**PLEOSDRAFT_1055401, Ribosomal_L18_c domain-containing protein in Pleurotus ostreatus [A0A067P0M5]**

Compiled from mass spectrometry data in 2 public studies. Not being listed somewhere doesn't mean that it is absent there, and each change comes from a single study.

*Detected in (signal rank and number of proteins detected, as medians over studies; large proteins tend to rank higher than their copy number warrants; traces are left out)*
cultured cells: no. 88 of 3500 (2 studies, 76 to 99)

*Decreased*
xylose only vs glucose only as carbon source, in Pleurotus ostreatus mycelium grown in submerged culture: 2-fold (n=2)
30% glucose/70% xylose vs glucose only as carbon source, in Pleurotus ostreatus mycelium grown in submerged culture: 1.7-fold (n=2)